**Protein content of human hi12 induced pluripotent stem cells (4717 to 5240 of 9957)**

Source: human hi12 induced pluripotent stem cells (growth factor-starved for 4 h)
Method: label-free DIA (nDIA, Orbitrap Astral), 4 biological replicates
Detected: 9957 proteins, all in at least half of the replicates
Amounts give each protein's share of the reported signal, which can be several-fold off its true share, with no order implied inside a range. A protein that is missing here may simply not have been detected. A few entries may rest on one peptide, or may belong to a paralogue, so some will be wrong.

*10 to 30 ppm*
ATP-binding cassette sub-family B member 10, mitochondrial (ABCB10)
Phosphatidylserine lipase ABHD16A (ABHD16A)
1-acylglycerol-3-phosphate O-acyltransferase ABHD5 (ABHD5)
Short/branched chain specific acyl-CoA dehydrogenase, mitochondrial (ACADSB)
Long-chain-fatty-acid--CoA ligase 1 (ACSL1)
Acyl-CoA synthetase short-chain family member 3, mitochondrial (ACSS3)
Beta-centractin (ACTR1B)
ADP-ribosylhydrolase ARH1 (ADPRH)
Actin filament-associated protein 1 (AFAP1)
AF4/FMR2 family member 4 (AFF4)
N(4)-(beta-N-acetylglucosaminyl)-L-asparaginase (AGA)
Angiogenic factor with G patch and FHA domains 1 (AGGF1)
Cytosolic carboxypeptidase 1 (AGTPBP1)
Type-1 angiotensin II receptor-associated protein (AGTRAP)
A-kinase anchor protein 8-like (AKAP8L)
RAC-beta serine/threonine-protein kinase (AKT2)
AKT-interacting protein (AKTIP)
Succinate-semialdehyde dehydrogenase, mitochondrial (ALDH5A1)
Dol-P-Glc:Glc(2)Man(9)GlcNAc(2)-PP-Dol alpha-1,2-glucosyltransferase (ALG10)
Dolichyl pyrophosphate Man9GlcNAc2 alpha-1,3-glucosyltransferase (ALG6)
RNA demethylase ALKBH5 (ALKBH5)
Centrosome-associated protein ALMS1 (ALMS1)
Ankyrin repeat domain-containing protein 13D (ANKRD13D)
Ankyrin repeat domain-containing protein 54 (ANKRD54)
AP-3 complex subunit sigma-2 (AP3S2)
Apoptotic protease-activating factor 1 (APAF1)
MICOS complex subunit MIC27 (APOOL)
Arf-GAP with Rho-GAP domain, ANK repeat and PH domain-containing protein 3 (ARAP3)
Rho GTPase-activating protein 5 (ARHGAP5)
Rho GDP-dissociation inhibitor 2 (ARHGDIB)
Rho guanine nucleotide exchange factor 11 (ARHGEF11)
Rho guanine nucleotide exchange factor 5 (ARHGEF5)
Activating signal cointegrator 1 complex subunit 1 (ASCC1)
Abnormal spindle-like microcephaly-associated protein (ASPM)
Phospholipid-transporting ATPase IG (ATP11C)
Probable phospholipid-transporting ATPase IIA (ATP9A)
ATP synthase mitochondrial F1 complex assembly factor 2 (ATPAF2)
Cell death regulator Aven (AVEN)
BRISC and BRCA1-A complex member 1 (BABAM1)
Bcl-2 homologous antagonist/killer (BAK1)
B-cell CLL/lymphoma 9-like protein (BCL9L)
Myc box-dependent-interacting protein 1 (BIN1)
Bridge-like lipid transfer protein family member 3A (BLTP3A)
BCL2/adenovirus E1B 19 kDa protein-interacting protein 3 (BNIP3)
BLOC-1-related complex subunit 5 (BORCS5)
Serine hydrolase BPHL (BPHL)
Serine/threonine-protein kinase B-raf (BRAF)
Integrator complex assembly factor BRAT1 (BRAT1)
Lys-63-specific deubiquitinase BRCC36 (BRCC3)
Bromodomain-containing protein 9 (BRD9)
Fanconi anemia group J protein (BRIP1)
Peregrin (BRPF1)
Bromodomain and WD repeat-containing protein 1 (BRWD1)
BSD domain-containing protein 1 (BSDC1)
Mitotic checkpoint serine/threonine-protein kinase BUB1 (BUB1)
UPF0449 protein C19orf25 (C19orf25)
Glycoprotein-N-acetylgalactosamine 3-beta-galactosyltransferase 1 (C1GALT1)
Uncharacterized protein C9orf40 (C9orf40)
Voltage-dependent calcium channel subunit alpha-2/delta-1 (CACNA2D1)
Calmodulin-regulated spectrin-associated protein 2 (CAMSAP2)
Calmodulin-regulated spectrin-associated protein 3 (CAMSAP3)
Calpain-7 (CAPN7)
Caspase-8 (CASP8)
Cytosolic arginine sensor for mTORC1 subunit 1 (CASTOR1)
E3 ubiquitin-protein ligase CBL-B (CBLB)
E3 ubiquitin-protein ligase Hakai (CBLL1)
Coiled-coil domain-containing protein 93 (CCDC93)
G1/S-specific cyclin-D1 (CCND1)
CD109 antigen (CD109)
CD320 antigen (CD320)
Membrane cofactor protein (CD46)
Lymphocyte function-associated antigen 3 (CD58)
CD59 glycoprotein (CD59)
M-phase inducer phosphatase 3 (CDC25C)
Serine/threonine-protein kinase MRCK alpha (CDC42BPA)
Cell division cycle-associated protein 3 (CDCA3)
Cadherin-13 (CDH13)
Mitochondrial tRNA methylthiotransferase CDK5RAP1 (CDK5RAP1)
Cysteine-rich DPF motif domain-containing protein 1 (CDPF1)
Cadherin EGF LAG seven-pass G-type receptor 1 (CELSR1)
Centromere protein C (CENPC)
Centromere-associated protein E (CENPE)
Centromere protein U (CENPU)
Centrosomal protein of 97 kDa (CEP97)
Glutathione-specific gamma-glutamylcyclotransferase 2 (CHAC2)
Chitinase domain-containing protein 1 (CHID1)
Charged multivesicular body protein 6 (CHMP6)
Carbohydrate sulfotransferase 14 (CHST14)
Chromosome transmission fidelity protein 8 homolog (CHTF8)
Claudin-3 (CLDN3)
Chloride intracellular channel protein 5 (CLIC5)
Bis(monoacylglycero)phosphate synthase CLN5 (CLN5)
C-Maf-inducing protein (CMIP)
CKLF-like MARVEL transmembrane domain-containing protein 6 (CMTM6)
CCR4-NOT transcription complex subunit 8 (CNOT8)
Collagen alpha-1(XXVI) chain (COL26A1)
COMM domain-containing protein 1 (COMMD1)
COMM domain-containing protein 2 (COMMD2)
COMM domain-containing protein 5 (COMMD5)
COMM domain-containing protein 8 (COMMD8)
Carnitine O-palmitoyltransferase 1, liver isoform (CPT1A)
Alpha-catulin (CTNNAL1)
Cytoplasmic tRNA 2-thiolation protein 1 (CTU1)
Cullin-7 (CUL7)
CXXC-type zinc finger protein 1 (CXXC1)
Plasma membrane ascorbate-dependent reductase CYBRD1 (CYBRD1)
Death domain-associated protein 6 (DAXX)
DDB1- and CUL4-associated factor 8 (DCAF8)
mRNA-decapping enzyme 1B (DCP1B)
DET1- and DDB1-associated protein 1 (DDA1)
ATP-dependent DNA helicase DDX11 (DDX11)
ATP-dependent RNA helicase DDX55 (DDX55)
Dehydrogenase/reductase SDR family member 7B (DHRS7B)
Probable ATP-dependent RNA helicase DHX40 (DHX40)
Protein diaphanous homolog 2 (DIAPH2)
Distal membrane-arm assembly complex protein 1 (DMAC1)
DnaJ homolog subfamily C member 21 (DNAJC21)
DNL-type zinc finger protein (DNLZ)
Dynamin-binding protein (DNMBP)
Dedicator of cytokinesis protein 5 (DOCK5)
Dihydropyrimidinase-related protein 5 (DPYSL5)
Dystrobrevin alpha (DTNA)
tRNA-dihydrouridine(16/17) synthase [NAD(P)(+)]-like (DUS1L)
Segment polarity protein dishevelled homolog DVL-1 (DVL1)
ELL-associated factor 1 (EAF1)
E2F-associated phosphoprotein (EAPP)
Endothelin-converting enzyme 1 (ECE1)
EGF-like repeat and discoidin I-like domain-containing protein 3 (EDIL3)
Protein EFR3 homolog A (EFR3A)
Eukaryotic translation initiation factor 4E transporter (EIF4ENIF1)
EARP and GARP complex-interacting protein 1 (EIPR1)
Elongator complex protein 6 (ELP6)
Echinoderm microtubule-associated protein-like 1 (EML1)
Echinoderm microtubule-associated protein-like 3 (EML3)
BRCA2-interacting transcriptional repressor EMSY (EMSY)
E1A-binding protein p400 (EP400)
Ephrin type-A receptor 1 (EPHA1)
General transcription and DNA repair factor IIH helicase/translocase subunit XPB (ERCC3)
Epithelial splicing regulatory protein 1 (ESRP1)
Ena/VASP-like protein (EVL)
Exostosin-like 2 (EXTL2)
40-kDa huntingtin-associated protein (F8A1)
Protein FAM133A (FAM133A)
Soluble lamin-associated protein of 75 kDa (FAM169A)
Protein FAM210A (FAM210A)
Protein FAM234A (FAM234A)
Phenylalanine--tRNA ligase, mitochondrial (FARS2)
Protocadherin Fat 1 (FAT1)
F-box/LRR-repeat protein 12 (FBXL12)
F-box only protein 21 (FBXO21)
F-box only protein 38 (FBXO38)
L-fucose kinase (FCSK)
Adrenodoxin, mitochondrial (FDX1)
Ferrochelatase, mitochondrial (FECH)
Acidic fibroblast growth factor intracellular-binding protein (FIBP)
Acyl-coenzyme A diphosphatase FITM2 (FITM2)
Formin-like protein 3 (FMNL3)
Formin-binding protein 1 (FNBP1)
Fibronectin type-III domain-containing protein 3A (FNDC3A)
Protein farnesyltransferase subunit beta (FNTB)
40S small subunit processome assembly factor 1 (FSAF1)
Glucose-6-phosphatase 3 (G6PC3)
Galanin peptides (GAL)
GTP cyclohydrolase 1 feedback regulatory protein (GCHFR)
Glutathione hydrolase 1 proenzyme (GGT1)
PDZ domain-containing protein GIPC3 (GIPC3)
ARF GTPase-activating protein GIT2 (GIT2)
GON-4-like protein (GON4L)
EKC/KEOPS complex subunit GON7 (GON7)
Glypican-1 (GPC1)
Glypican-2 (GPC2)
Probable G-protein coupled receptor 179 (GPR179)
Glutathione peroxidase 7 (GPX7)
Growth factor receptor-bound protein 10 (GRB10)
Beta-adrenergic receptor kinase 1 (GRK2)
GrpE protein homolog 2, mitochondrial (GRPEL2)
Glutathione S-transferase Mu 3 (GSTM3)
General transcription factor IIH subunit 3 (GTF2H3)
Putative GTP-binding protein 6 (GTPBP6)
Translation factor GUF1, mitochondrial (GUF1)
Histone H2B type 1-A (H2BC1)
Very-long-chain (3R)-3-hydroxyacyl-CoA dehydratase 2 (HACD2)
HAUS augmin-like complex subunit 1 (HAUS1)
Hepatoma-derived growth factor-related protein 3 (HDGFL3)
HEAT repeat-containing protein 6 (HEATR6)
Hypermethylated in cancer 2 protein (HIC2)
Adenosine 5'-monophosphoramidase HINT3 (HINT3)
Protein HIRA (HIRA)
HIRA-interacting protein 3 (HIRIP3)
Abasic site processing protein HMCES (HMCES)
SWI/SNF-related matrix-associated actin-dependent regulator of chromatin subfamily E member 1-related (HMG20B)
Non-histone chromosomal protein HMG-17 (HMGN2)
Protein Hook homolog 1 (HOOK1)
Putative heat shock protein HSP 90-beta-3 (HSP90AB3P)
Hyccin (HYCC1)
Gamma-interferon-inducible lysosomal thiol reductase (IFI30)
Interferon-induced helicase C domain-containing protein 1 (IFIH1)
Insulin-like growth factor 1 receptor (IGF1R)
Interleukin-18 (IL18)
Inositol monophosphatase 2 (IMPA2)
Inosine-5'-monophosphate dehydrogenase 1 (IMPDH1)
SOSS complex subunit C (INIP)
INO80 complex subunit C (INO80C)
Integrator complex subunit 10 (INTS10)
Integrator complex subunit 2 (INTS2)
Integrator complex subunit 6 (INTS6)
Integrator complex subunit 8 (INTS8)
Ras GTPase-activating-like protein IQGAP3 (IQGAP3)
Interferon regulatory factor 2-binding protein 1 (IRF2BP1)
Iron-sulfur cluster assembly enzyme ISCU (ISCU)
E3 ubiquitin-protein ligase Itchy homolog (ITCH)
Protein ITPRID2 (ITPRID2)
Inositol 1,4,5-trisphosphate receptor-interacting protein (ITPRIP)
Intersectin-2 (ITSN2)
Tyrosine-protein kinase JAK2 (JAK2)
Junctophilin-1 (JPH1)
Katanin p80 WD40 repeat-containing subunit B1 (KATNB1)
BTB/POZ domain-containing protein KCTD14 (KCTD14)
Lysine-specific demethylase 2B (KDM2B)
Lysine-specific demethylase 3A (KDM3A)
KH domain-containing, RNA-binding, signal transduction-associated protein 3 (KHDRBS3)
Kinesin-like protein KIF13A (KIF13A)
Kinesin-like protein KIF3B (KIF3B)
Kin of IRRE-like protein 1 (KIRREL1)
Kelch-like protein 7 (KLHL7)
Ragulator complex protein LAMTOR2 (LAMTOR2)
La-related protein 7 (LARP7)
LIM domain-binding protein 1 (LDB1)
Left-right determination factor 2 (LEFTY2)
LHFPL tetraspan subfamily member 4 protein (LHFPL4)
Phospholysine phosphohistidine inorganic pyrophosphate phosphatase (LHPP)
LIM and calponin homology domains-containing protein 1 (LIMCH1)
Protein LLP homolog (LLPH)
Limb region 1 protein homolog (LMBR1)
Endoplasmic reticulum junction formation protein lunapark (LNPK)
Lysyl oxidase homolog 2 (LOXL2)
Protein LRATD2 (LRATD2)
Leucine-rich repeat-containing protein 41 (LRRC41)
Leucine-rich repeat-containing protein 42 (LRRC42)
Mitotic spindle assembly checkpoint protein MAD2B (MAD2L2)
Beta-mannosidase (MANBA)
Amine oxidase [flavin-containing] A (MAOA)
Mitogen-activated protein kinase kinase kinase kinase 3 (MAP4K3)
MAP7 domain-containing protein 1 (MAP7D1)
Mitogen-activated protein kinase 13 (MAPK13)
Mitogen-activated protein kinase 8 (MAPK8)
Mitogen-activated protein kinase 9 (MAPK9)
E3 ubiquitin-protein ligase MARCHF5 (MARCHF5)
MAP/microtubule affinity-regulating kinase 3 (MARK3)
Methionine--tRNA ligase, mitochondrial (MARS2)
Protein max (MAX)
Myc-associated zinc finger protein (MAZ)
MBT domain-containing protein 1 (MBTD1)
Malonyl-CoA-acyl carrier protein transacylase, mitochondrial (MCAT)
Mediator of RNA polymerase II transcription subunit 11 (MED11)
Mediator of RNA polymerase II transcription subunit 18 (MED18)
Mediator of RNA polymerase II transcription subunit 9 (MED9)
Methylated-DNA--protein-cysteine methyltransferase (MGMT)
Mid1-interacting protein 1 (MID1IP1)
E3 ubiquitin-protein ligase makorin-2 (MKRN2)
CDK-activating kinase assembly factor MAT1 (MNAT1)
MORC family CW-type zinc finger protein 3 (MORC3)
Mitochondrial pyruvate carrier 2 (MPC2)
M-phase phosphoprotein 8 (MPHOSPH8)
55 kDa erythrocyte membrane protein (MPP1)
MAGUK p55 subfamily member 2 (MPP2)
Mpv17-like protein 2 (MPV17L2)
C-type mannose receptor 2 (MRC2)
rRNA methyltransferase 1, mitochondrial (MRM1)
Small ribosomal subunit protein mS40 (MRPS18B)
Myocardin-related transcription factor A (MRTFA)
Myocardin-related transcription factor B (MRTFB)
NADH-ubiquinone oxidoreductase chain 1 (MT-ND1)
NADH-ubiquinone oxidoreductase chain 3 (MT-ND3)
Mitochondrial amidoxime-reducing component 1 (MTARC1)
Microtubule cross-linking factor 1 (MTCL1)
Transcription termination factor 4, mitochondrial (MTERF4)
Phosphatidylinositol-3-phosphate phosphatase MTMR1 (MTMR1)
Myotubularin-related protein 12 (MTMR12)
5-taurinomethyluridine-[tRNA] synthase subunit MTO1, mitochondrial (MTO1)
Mitochondrial transcription rescue factor 1 (MTRES1)
Myosin-binding protein C, fast-type (MYBPC2)
Myosin-11 (MYH11)
Unconventional myosin-X (MYO10)
Unconventional myosin-Vc (MYO5C)
Alpha-N-acetylgalactosaminidase (NAGA)
Neuron navigator 1 (NAV1)
ATP-dependent (S)-NAD(P)H-hydrate dehydratase (NAXD)
Neurobeachin-like protein 2 (NBEAL2)
Condensin-2 complex subunit H2 (NCAPH2)
Neutral cholesterol ester hydrolase 1 (NCEH1)
Nuclear distribution protein nudE homolog 1 (NDE1)
NADH dehydrogenase [ubiquinone] 1 beta subcomplex subunit 7 (NDUFB7)
Protein NEDD1 (NEDD1)
Neurofilament medium polypeptide (NEFM)
Nucleolus and neural progenitor protein (NEPRO)
Neurofascin (NFASC)
NF-X1-type zinc finger protein NFXL1 (NFXL1)
Neugrin (NGRN)
Nischarin (NISCH)
NF-kappa-B-activating protein (NKAP)
NF-kappa-B inhibitor-interacting Ras-like protein 2 (NKIRAS2)
Putative nucleoside diphosphate kinase (NME2P1)
Nucleoside diphosphate kinase homolog 7 (NME7)
NOP protein chaperone 1 (NOPCHAP1)
Carboxyl-terminal PDZ ligand of neuronal nitric oxide synthase protein (NOS1AP)
Nuclear receptor 2C2-associated protein (NR2C2AP)
Nuclear receptor-binding factor 2 (NRBF2)
Nik-related protein kinase (NRK)
tRNA (cytosine(34)-C(5))-methyltransferase, mitochondrial (NSUN3)
7-methylguanosine phosphate-specific 5'-nucleotidase (NT5C3B)
Bis(5'-nucleosyl)-tetraphosphatase [asymmetrical] (NUDT2)
Nucleoporin NUP42 (NUP42)
Noelin-2 (OLFM2)
Metalloendopeptidase OMA1, mitochondrial (OMA1)
Oxysterol-binding protein-related protein 1 (OSBPL1A)
Oxysterol-binding protein-related protein 2 (OSBPL2)
Oxysterol-binding protein-related protein 3 (OSBPL3)
OTU domain-containing protein 7B (OTUD7B)
Prolyl 3-hydroxylase 2 (P3H2)
Prolyl 4-hydroxylase subunit alpha-2 (P4HA2)
Protein PALS1 (PALS1)
Poly(A) polymerase gamma (PAPOLG)
Protein mono-ADP-ribosyltransferase PARP14 (PARP14)
cGMP-specific 3',5'-cyclic phosphodiesterase (PDE5A)
Putative 3-phosphoinositide-dependent protein kinase 2 (PDPK2P)
Retrotransposon-derived protein PEG10 (PEG10)
Phosphoglycerate kinase 2 (PGK2)
Lysine-specific demethylase PHF2 (PHF2)
Phosphorylase b kinase regulatory subunit alpha, liver isoform (PHKA2)
Phosphorylase b kinase gamma catalytic chain, liver/testis isoform (PHKG2)
Piezo-type mechanosensitive ion channel component 1 (PIEZO1)
Phosphatidylserine decarboxylase proenzyme, mitochondrial (PISD)
Plakophilin-4 (PKP4)
Pleckstrin homology domain-containing family F member 2 (PLEKHF2)
Plasminogen receptor (KT) (PLGRKT)
Xaa-Arg dipeptidase (PM20D2)
Polyamine-modulated factor 1 (PMF1)
Phosphomannomutase 1 (PMM1)
DNA polymerase beta (POLB)
DNA polymerase epsilon subunit 4 (POLE4)
DNA-directed RNA polymerase II subunit RPB11-a (POLR2J)
DNA-directed RNA polymerase II subunit GRINL1A (POLR2M)
DNA-directed RNA polymerase III subunit RPC4 (POLR3D)
DNA-directed RNA polymerase III subunit RPC10 (POLR3K)
Protein O-mannose kinase (POMK)
Ribonuclease P protein subunit p20 (POP7)
Inositol hexakisphosphate and diphosphoinositol-pentakisphosphate kinase 2 (PPIP5K2)
Protoporphyrinogen oxidase (PPOX)
PRA1 family protein 2 (PRAF2)
cAMP-dependent protein kinase catalytic subunit alpha (PRKACA)
Major prion protein (PRNP)
Pre-mRNA-processing factor 39 (PRPF39)
Proline-rich protein 11 (PRR11)
Prostamide/prostaglandin F synthase (PRXL2B)
Pentatricopeptide repeat-containing protein 1, mitochondrial (PTCD1)
Tyrosine-protein phosphatase non-receptor type 13 (PTPN13)
Receptor-type tyrosine-protein phosphatase alpha (PTPRA)
Sulfhydryl oxidase 1 (QSOX1)
Rab9 effector protein with kelch motifs (RABEPK)
Rab-like protein 3 (RABL3)
Ral GTPase-activating protein subunit beta (RALGAPB)
RNA guanine-N7 methyltransferase-activating subunit-like protein (RAMACL)
Ran-binding protein 10 (RANBP10)
Ran guanine nucleotide release factor (RANGRF)
Rap1 GTPase-activating protein 2 (RAP1GAP2)
Ras GTPase-activating protein nGAP (RASAL2)
Retinol dehydrogenase 13 (RDH13)
Receptor expression-enhancing protein 6 (REEP6)
Transcription factor p65 (RELA)
RAB11-binding protein RELCH (RELCH)
DNA-binding protein REPIN1 (REPIN1)
RNA exonuclease 4 (REXO4)
Regulator of G-protein signaling 10 (RGS10)
Rhophilin-2 (RHPN2)
Rapamycin-insensitive companion of mTOR (RICTOR)
Antiviral innate immune response receptor RIG-I (RIGI)
RAD50-interacting protein 1 (RINT1)
Serine/threonine-protein kinase RIO2 (RIOK2)
E3 ubiquitin-protein ligase RNF126 (RNF126)
E3 ubiquitin-protein ligase RNF138 (RNF138)
E3 ubiquitin-protein ligase RNF14 (RNF14)
E3 ubiquitin-protein ligase RNF5 (RNF5)
mRNA-capping enzyme (RNGTT)
RNA polymerase II-associated protein 1 (RPAP1)
Putative RNA polymerase II subunit B1 CTD phosphatase RPAP2 (RPAP2)
Ribosomal protein S6 kinase alpha-2 (RPS6KA2)
Ribosomal protein S6 kinase beta-1 (RPS6KB1)
Pseudouridylate synthase RPUSD2 (RPUSD2)
Ras-responsive element-binding protein 1 (RREB1)
Ribosomal RNA-processing protein 8 (RRP8)
Serine/Arginine-related protein 53 (RSRC1)
Rhotekin (RTKN)
RUS family member 1 (RUSF1)
DNA-binding protein SATB2 (SATB2)
Sec1 family domain-containing protein 2 (SCFD2)
Secernin-2 (SCRN2)
Syndecan-2 (SDC2)
Serine dehydratase-like (SDSL)
Selenoprotein S (SELENOS)
Selenide, water dikinase 2 (SEPHS2)
Serpin B3 (SERPINB3)
Glia-derived nexin (SERPINE2)
Sestrin-2 (SESN2)
Histone-lysine N-methyltransferase SETD1A (SETD1A)
SAGA-associated factor 29 (SGF29)
SH2 domain-containing protein 4A (SH2D4A)
Nucleotide exchange factor SIL1 (SIL1)
SIN3-HDAC complex-associated factor (SINHCAF)
Signal-induced proliferation-associated protein 1 (SIPA1)
NAD-dependent protein deacetylase sirtuin-3, mitochondrial (SIRT3)
NAD-dependent protein deacylase sirtuin-5, mitochondrial (SIRT5)
Sodium-dependent phosphate transporter 1 (SLC20A1)
Long-chain fatty acid transport protein 2 (SLC27A2)
Zinc transporter SLC39A7 (SLC39A7)
Solute carrier organic anion transporter family member 4A1 (SLCO4A1)
Sarcolemmal membrane-associated protein (SLMAP)
Mothers against decapentaplegic homolog 1 (SMAD1)
Structural maintenance of chromosomes protein 5 (SMC5)
Nonsense-mediated mRNA decay factor SMG5 (SMG5)
Spastin (SPAST)
Spermatogenesis-associated protein 33 (SPATA33)
Spermatogenesis-associated serine-rich protein 2 (SPATS2)
Kinetochore protein Spc25 (SPC25)
Msx2-interacting protein (SPEN)
Sepiapterin reductase (SPR)
Protein SPT2 homolog (SPTY2D1)
Splicing regulatory glutamine/lysine-rich protein 1 (SREK1)
SLIT-ROBO Rho GTPase-activating protein 2 (SRGAP2)
Protein phosphatase Slingshot homolog 3 (SSH3)
Suppressor of tumorigenicity 14 protein (ST14)
STARD3 N-terminal-like protein (STARD3NL)
Signal transducer and activator of transcription 6 (STAT6)
Metalloreductase STEAP3 (STEAP3)
Serine/threonine-protein kinase 38-like (STK38L)
Syntaxin-16 (STX16)
Syntaxin-18 (STX18)
Sin3 histone deacetylase corepressor complex component SDS3 (SUDS3)
Synaptogyrin-1 (SYNGR1)
Synergin gamma (SYNRG)
Synaptotagmin-6 (SYT6)
E3 ubiquitin-protein ligase synoviolin (SYVN1)
Transcription initiation factor TFIID subunit 4 (TAF4)
Serine/threonine-protein kinase TAO2 (TAOK2)
Serine/threonine-protein kinase TAO3 (TAOK3)
Protein TASOR (TASOR)
TBC1 domain family member 2A (TBC1D2)
T-complex protein 11-like protein 1 (TCP11L1)
Tyrosyl-DNA phosphodiesterase 1 (TDP1)
Protein-glutamine gamma-glutamyltransferase 2 (TGM2)
Mitochondrial import inner membrane translocase subunit Tim21 (TIMM21)
Mitochondrial import inner membrane translocase subunit Tim29 (TIMM29)
Complex I assembly factor TIMMDC1, mitochondrial (TIMMDC1)
Metalloproteinase inhibitor 1 (TIMP1)
Tight junction-associated protein 1 (TJAP1)
Complex I assembly factor TMEM126B, mitochondrial (TMEM126B)
Transmembrane protein 177 (TMEM177)
Transmembrane protein 263 (TMEM263)
Cell cycle control protein 50B (TMEM30B)
Novel acetylcholine receptor chaperone (TMEM35A)
TATA element modulatory factor (TMF1)
TRAF2 and NCK-interacting protein kinase (TNIK)
Toll-interacting protein (TOLLIP)
Torsin-1B (TOR1B)
TRAF-type zinc finger domain-containing protein 1 (TRAFD1)
Trafficking protein particle complex subunit 11 (TRAPPC11)
Trafficking protein particle complex subunit 12 (TRAPPC12)
Trafficking protein particle complex subunit 13 (TRAPPC13)
TP53-regulated inhibitor of apoptosis 1 (TRIAP1)
E3 ubiquitin-protein ligase TRIM11 (TRIM11)
Tripartite motif-containing protein 3 (TRIM3)
Tripartite motif-containing protein 5 (TRIM5)
E3 ubiquitin-protein ligase TRIM56 (TRIM56)
tRNA (adenine(58)-N(1))-methyltransferase, mitochondrial (TRMT61B)
Tetratricopeptide repeat protein 17 (TTC17)
Tetratricopeptide repeat protein 19, mitochondrial (TTC19)
Transcription termination factor 2 (TTF2)
Thioredoxin, mitochondrial (TXN2)
Thioredoxin-like protein 4A (TXNL4A)
Thioredoxin reductase 2, mitochondrial (TXNRD2)
Ubiquitin-associated protein 1 (UBAP1)
Uridine-cytidine kinase-like 1 (UCKL1)
2-hydroxyacylsphingosine 1-beta-galactosyltransferase (UGT8)
E3 ubiquitin-protein ligase UHRF2 (UHRF2)
Cytochrome b-c1 complex subunit 6, mitochondrial (UQCRH)
Ubiquitin carboxyl-terminal hydrolase 13 (USP13)
Ubiquitin carboxyl-terminal hydrolase 22 (USP22)
Ubiquitin carboxyl-terminal hydrolase 25 (USP25)
Ubiquitin carboxyl-terminal hydrolase 3 (USP3)
Ubiquitin carboxyl-terminal hydrolase 32 (USP32)
Ubiquitin carboxyl-terminal hydrolase 34 (USP34)
Ubiquitin carboxyl-terminal hydrolase 36 (USP36)
UDP-glucuronic acid decarboxylase 1 (UXS1)
Intermembrane lipid transfer protein VPS13D (VPS13D)
Vacuolar protein sorting-associated protein 26C (VPS26C)
VPS35 endosomal protein-sorting factor-like (VPS35L)
von Willebrand factor A domain-containing protein 5A (VWA5A)
Tryptophan--tRNA ligase, mitochondrial (WARS2)
WD repeat-containing protein 54 (WDR54)
Integrator complex assembly factor WDR73 (WDR73)
Wee1-like protein kinase (WEE1)
WAS/WASL-interacting protein family member 1 (WIPF1)
Telomerase Cajal body protein 1 (WRAP53)
NEDD4-like E3 ubiquitin-protein ligase WWP1 (WWP1)
Xin actin-binding repeat-containing protein 1 (XIRP1)
DNA repair protein complementing XP-C cells (XPC)
DNA repair protein XRCC4 (XRCC4)
Endoribonuclease YbeY (YBEY)
Protein YIF1A (YIF1A)
E3 SUMO-protein ligase ZBED1 (ZBED1)
Zinc finger CCHC domain-containing protein 9 (ZCCHC9)
AN1-type zinc finger protein 5 (ZFAND5)
Zinc finger CCCH-type with G patch domain-containing protein (ZGPAT)
Zinc finger matrin-type protein 5 (ZMAT5)
Zinc finger protein 106 (ZNF106)
Zinc finger protein 384 (ZNF384)
Zinc finger protein 48 (ZNF48)
Zinc finger protein 512 (ZNF512)
Zinc finger protein 521 (ZNF521)
Zinc finger protein 532 (ZNF532)
Zinc finger protein 609 (ZNF609)
Zinc finger protein 668 (ZNF668)
Outer kinetochore KNL1 complex subunit ZWINT (ZWINT)
Zinc finger ZZ-type and EF-hand domain-containing protein 1 (ZZEF1)